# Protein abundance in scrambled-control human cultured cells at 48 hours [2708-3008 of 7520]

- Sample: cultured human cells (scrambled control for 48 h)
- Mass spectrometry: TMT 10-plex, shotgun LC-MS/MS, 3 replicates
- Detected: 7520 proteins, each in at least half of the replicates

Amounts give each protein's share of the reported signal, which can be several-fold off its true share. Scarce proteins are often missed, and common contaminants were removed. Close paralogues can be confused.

gene,share (ppm)
EXOC7,33
TOM1,33
TAP2,33
ACOX1,33
UPF3B,33
ACYP2,33
GIGYF2,33
ACADSB,33
CTSC,33
RPF1,33
ME1,33
DCXR,33
DNPH1,33
XRCC4,33
SRC,33
NFXL1,33
STRN3,33
ABHD14B,33
ATP6V1H,33
PLD3,33
CSK,33
MARK3,33
IPO11,33
GGA2,33
MRPL16,33
EPHA7,33
ITPR1,33
BDH2,33
NDUFS8,33
GOLGA5,33
FIS1,33
DOCK5,33
GOLGA7,32
TMCO1,32
ZNF207,32
UBL5,32
THOC5,32
BTN2A1,32
OXCT1,32
RAVER1,32
CCDC50,32
NIPBL,32
ATP6V1B1,32
PAWR,32
CPSF2,32
RANBP3,32
PDXK,32
ERGIC1,32
STOM,32
TMED7,32
CCN2,32
GAS6,32
TMEM59,32
VIPAS39,32
AFF3,32
KIF4A,32
CBLB,32
PPM1F,32
MRPL37,32
PPP4R2,32
DDHD1,32
CDC34,32
ZCCHC8,31
KEAP1,31
MICOS13,31
AQR,31
CARS2,31
TARS3,31
VIRMA,31
SCAMP4,31
SUPT4H1,31
UBXN7,31
RNF40,31
SMURF2,31
ADO,31
USP4,31
STK3,31
CDKAL1,31
ACOT13,31
GSTM4,31
CRNKL1,31
KIF1B,31
RBM34,31
DBT,31
BIN3,31
GNB1L,31
IRF3,31
DPM1,31
DCAF13,31
PTPRJ,31
RBM27,31
FYCO1,31
NUDT1,31
MRPL20,31
UBE2O,31
UBQLN4,31
ZZEF1,31
GNG12,31
ERCC6L,31
POGLUT3,31
EED,31
AGFG2,30
DNAJC19,30
SPEN,30
GSTM1,30
BAG3,30
ARMC8,30
YTHDC2,30
GLMN,30
CPT2,30
REPS1,30
COLGALT2,30
LARP1B,30
SF3B6,30
RTN3,30
MED17,30
TMEM214,30
NR3C1,30
DHX36,30
FASTKD5,30
CASP7,30
NPTN,30
PUM2,30
AGK,30
PFKFB2,30
BOD1L1,30
ANKHD1,30
RHOB,30
KIF14,30
ADI1,30
OCIAD2,30
TBK1,30
SUMO2,30
PRORP,30
CLGN,30
LLPH,29
SMYD3,29
ASH2L,29
HMBS,29
CKS1B,29
TSPAN4,29
CNOT3,29
DDX41,29
WASHC4,29
ITSN1,29
PPIL4,29
CHML,29
CRKL,29
FAM114A2,29
EMG1,29
RAB11FIP5,29
UTP4,29
PAK1,29
DIP2B,29
BAG4,29
PPHLN1,29
RTF1,29
GATAD2A,29
TP53RK,29
KDM2A,29
CTCF,29
PPP1R8,29
ARMCX3,29
METTL3,29
NDUFB5,29
TMED5,29
PLAUR,29
MBLAC2,29
FNDC3A,29
SNX17,29
ARMC9,29
MICAL2,29
SIN3B,29
SMARCA2,29
HSPG2,29
KDM1A,29
TOX4,29
SPG21,29
PAF1,29
DUSP12,29
STAU2,29
CPSF3,29
DDX52,29
THEM6,29
PATL1,29
ASF1B,28
COG5,28
PSMF1,28
MTMR1,28
NEPRO,28
GPAA1,28
PDXDC1,28
RASAL2,28
AP3S1,28
AIDA,28
PCK2,28
MRPS27,28
APAF1,28
PHAX,28
GNPAT,28
LIG4,28
GHITM,28
NLN,28
USP8,28
ROMO1,28
RABL6,28
TCEAL4,28
ENAH,28
P3H2,28
MOB1A,28
EXOC1,28
RANBP9,28
ANK2,28
MRPL1,28
MRPL17,28
PPP2R5B,28
SLC30A1,28
PSME4,28
AASS,28
LIG3,28
SCAF11,28
TYW3,28
C1GALT1C1,28
STX4,28
UBE2C,28
TANC2,28
PPP6R1,28
MOCS2,28
MAP7D1,27
SNX4,27
HEXIM1,27
OARD1,27
PABPN1,27
CPSF4,27
SDF2,27
DNAJB4,27
ANAPC1,27
PM20D2,27
VPS33A,27
SLC25A10,27
CRLF3,27
NEU1,27
FTO,27
OCIAD1,27
HAGH,27
WDR77,27
TMEM87A,27
LSM6,27
POLD3,27
FRYL,27
COA7,27
UGCG,27
BAZ1A,27
TOMM20,27
BAX,27
VPS18,27
SCLY,27
ORAI1,27
CDC20,27
PAK4,27
ENY2,27
ODR4,27
CMSS1,27
ANKFY1,27
BRK1,27
TBC1D4,27
PPP2R2D,27
RABAC1,27
ENPP4,27
ARFGEF1,27
GNAQ,27
CHID1,27
CAVIN2,27
ZMAT2,27
USP19,27
UPF2,27
MPHOSPH10,27
NUP58,27
N4BP2L2,26
N4BP2,26
FAHD2A,26
RACGAP1,26
OTUD4,26
ATP6V1D,26
RMDN1,26
CUX1,26
MORF4L2,26
EMC2,26
BCL2L1,26
TMEM11,26
CDA,26
GLT8D1,26
ISOC1,26
GNAO1,26
COMMD9,26
UEVLD,26
ADAMTS1,26
RNF214,26
EPG5,26
CAB39L,26
ERRFI1,26